**Uncharacterized protein (CHLRE_17g701700v5) in Chlamydomonas reinhardtii**

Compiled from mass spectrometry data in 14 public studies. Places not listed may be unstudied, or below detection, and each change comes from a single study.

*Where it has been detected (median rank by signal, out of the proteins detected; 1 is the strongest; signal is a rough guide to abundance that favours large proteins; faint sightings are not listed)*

• cultured cells [no. 680 of 2600 (12 studies, middle half 410 to 840)]

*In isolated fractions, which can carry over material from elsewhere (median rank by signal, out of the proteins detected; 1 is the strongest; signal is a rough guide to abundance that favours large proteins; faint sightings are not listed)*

• cultured cells, membranes [no. 290 of 1800 (1 study)]

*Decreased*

• very low CO2 (24 h) vs high CO2, in CP12 deletion mutant — Chlamydomonas reinhardtii CC-4349 cells grown photoautotrophically — 1.6× (n=6)

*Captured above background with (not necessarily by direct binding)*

• uL5c-HA pull-down vs untagged control, both after 15 min at 40 °C — anti-HA pull-downs of plastid ribosomes (uL5c-HA) from Chlamydomonas reinhardtii CC-1690 cells vs anti-HA pull-downs from Chlamydomonas reinhardtii CC-1690 cells without HA-tagged protein — 7.1× (n=3)
• uL5c-HA pull-down vs untagged control, both after 180 min at 40 °C — anti-HA pull-downs of plastid ribosomes (uL5c-HA) from Chlamydomonas reinhardtii CC-1690 cells vs anti-HA pull-downs from Chlamydomonas reinhardtii CC-1690 cells without HA-tagged protein — 19× (n=3)